## Oryza sativa OJ1113_E01.105-1 (Early nodulin 8) [A0A0P0X857]

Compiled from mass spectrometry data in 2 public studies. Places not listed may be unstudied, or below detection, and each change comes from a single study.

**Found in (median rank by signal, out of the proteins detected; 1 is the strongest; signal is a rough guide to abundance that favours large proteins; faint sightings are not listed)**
* seed [rank 440 of 6000 (1 study)]
* leaf [rank 2000 of 7700 (2 studies, 1100 to 2900)]

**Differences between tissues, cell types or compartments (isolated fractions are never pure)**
* Oryza sativa | seed vs leaf | 11× higher (n=3)